Danio rerio lemd3 Inner nuclear membrane protein Man1

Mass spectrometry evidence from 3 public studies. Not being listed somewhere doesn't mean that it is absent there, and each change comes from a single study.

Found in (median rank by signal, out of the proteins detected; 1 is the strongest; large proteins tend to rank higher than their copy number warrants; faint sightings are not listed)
- PAC2 cells	no. 1300 of 6400 (1 study)
- embryo	no. 2300 of 3800 (1 study)
- larval trunk	no. 3600 of 6800 (1 study)